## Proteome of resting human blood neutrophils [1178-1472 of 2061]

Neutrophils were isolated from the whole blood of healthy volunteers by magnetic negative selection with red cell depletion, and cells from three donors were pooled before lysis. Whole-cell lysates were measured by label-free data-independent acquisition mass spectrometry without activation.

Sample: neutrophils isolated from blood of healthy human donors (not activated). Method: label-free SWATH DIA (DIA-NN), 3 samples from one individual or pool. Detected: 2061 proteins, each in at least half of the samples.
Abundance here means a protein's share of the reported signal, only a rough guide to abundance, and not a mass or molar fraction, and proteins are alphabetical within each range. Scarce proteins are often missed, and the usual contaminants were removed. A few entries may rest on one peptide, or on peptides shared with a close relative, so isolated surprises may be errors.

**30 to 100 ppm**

- ATP5PO
- ATP6V0D1
- CBR1
- CCT5
- CD200R1
- CIAO1
- CISD2
- CUTC
- DHX15
- ENTPD1
- GLRX
- HAGH
- IARS1
- LILRA6
- NDUFA4
- NMI
- NUCB1
- PKN1
- PMM2
- RAB44
- RACK1
- RPSA
- SERPINB6/SERPINB8
- SPPL2A
- TATDN1
- TIMP2

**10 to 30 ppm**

- AARS1
- ABHD10
- ACAT1
- ACO2
- ACTR1A
- ADA2
- AGPAT2
- AGPS
- AIMP1
- AKR1E2
- ANP32B
- APAF1
- APOA2
- ARF4/ARF1/ARF5
- ARRB1
- ASRGL1
- ATOX1
- ATP11B
- ATP1A1
- ATP5F1D
- ATP5PB
- ATP8A1
- BMX
- BPNT1
- BRI3BP
- BROX
- C5AR1
- CAD
- CASP1
- CBL
- CCDC22
- CCT6A
- CD300LF
- CD93
- CHD4
- CHMP4B
- CISD1
- CLIC6/CLIC5
- CLTB
- CLTCL1/CLTC
- COLGALT1
- COPE
- COPS2
- COPS6
- COPZ1
- CORO1B
- COX7A2
- CPT2
- CSTF1
- CTSB
- CYB5R1
- CYRIA/CYRIB
- CYTH1
- DCK
- DCTN1
- DCTN4
- DDX19A
- DDX39B
- DIAPH2
- DLAT
- DLST
- DNM1L
- DNPEP
- DOCK8
- DTYMK
- DZIP3
- ECHDC1
- EHBP1L1
- EIF2AK2
- EIF2S2
- EIF3CL/EIF3C
- EIF3D
- EIF3I
- EIF3L
- ENSA
- EPRS1
- ERH
- ERO1A
- ESYT2
- FAM98B
- FBP2
- FDPS
- FER
- FKBP2
- FKBP5
- GALE
- GALT
- GCHFR
- GLIPR1
- GMPR2
- GPS1
- GRHPR
- GTPBP1
- HDGFL2
- HGS
- HINT3
- HIP1
- HK1
- HNRNPD
- HSD17B4
- HSDL2
- IER3IP1
- IFT25
- IGFLR1
- ILK
- ISOC1
- IVD
- LAIR1
- LANCL1
- LDLR
- LGALS9
- LILRB1
- LRRK2
- LST1
- LUC7L2
- MAN2C1
- MAT2A
- MGST1
- MICU1
- MIEN1
- MOGS
- MRE11
- MSRB1
- MTCH2
- MTDH
- MYO18A
- MYO9B
- NACA
- NBEAL2
- NCL
- NDUFA9
- NFKB1
- NFS1
- NIF3L1
- NLRC4
- NMT1
- NOP56
- NOX1
- NPLOC4
- NRBP1
- NSFL1C
- NT5C2
- NUDC
- NUMA1
- NUP210
- NUP88
- OGFR
- OSTC
- PAG1
- PCBP1
- PCYOX1L
- PEPD
- PFDN2
- PFDN4
- PFDN5
- PHPT1
- PIN1
- PIP4P1
- PITPNA
- PKD1
- PLCL2
- POR
- PPIL3
- PPM1B
- PPP1R2
- PPP1R3D
- PPP1R7
- PPP3R1
- PREB
- PREX1
- PRKAR2A
- PSMC5
- PSMD1
- PSMD2
- PSMD7
- PSTPIP2
- PTPA
- PTPN7
- PTRHD1
- PUF60
- RAD21
- RAP2C
- RASSF2
- REL
- RELA
- RHOT1
- RHOT2
- RNF13
- RPL10A
- RPL4
- RPRD1B
- RPS12
- RPS25
- RPS27
- RPS8
- RTRAF
- RUFY1
- SAFB
- SARNP
- SARS1
- SART3
- SCFD1
- SCP2
- SDF2L1
- SEC13
- SEC16A
- SEC23A
- SEC23IP
- SELL
- SH3BP1
- SH3GLB1
- SH3GLB2
- SHMT1
- SKIC8
- SLC12A6
- SLC17A5
- SLC25A20
- SLK
- SMARCA5
- SMC1A
- SMS
- SNAP23
- SNRNP200
- SNRNP40
- SNX1
- SNX12
- SNX2/SNX1
- SRP9
- SRSF2
- SRSF9
- STAT3
- STIM1
- STK26
- SUGT1
- SVIL
- SYNE3
- TASOR
- TCERG1
- TCP1
- THOP1
- TKFC
- TLE3
- TM9SF3
- TMED10
- TMED2
- TMED5
- TMED7
- TMEM167A
- TNPO1
- TOM1
- TOR1A
- TPR
- TRAP1
- TRAPPC3
- TSC22D4
- TUFM
- TYMP
- UCHL3
- USP4
- USP7
- VAV1
- VDAC1
- VDAC2
- VPS36
- WDFY1
- WDR37
- WDR5
- ZC3HAV1
- ZMPSTE24